Title: Clostridioides difficile CD630_17970 Coenzyme A disulfide reductase (CoA-disulfide reductase) (CoADR)

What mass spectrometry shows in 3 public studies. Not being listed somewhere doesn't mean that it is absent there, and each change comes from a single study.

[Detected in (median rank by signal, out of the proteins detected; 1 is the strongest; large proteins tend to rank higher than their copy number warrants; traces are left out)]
cultured cells (Clostridioides difficile with Agathobacter rectalis)  #35 of 1700 (1 study)
cultured cells  #94 of 1700 (2 studies, 51 to 140)

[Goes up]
co-culture with Agathobacter rectalis vs mono-culture — Clostridioides difficile 630 grown anaerobically in mGAM medium — 1.5-fold (n=4)

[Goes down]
spores vs vegetative cells — spores of Clostridioides difficile 630 vs vegetative cells of Clostridioides difficile 630 grown in culture — 12-fold (n=3)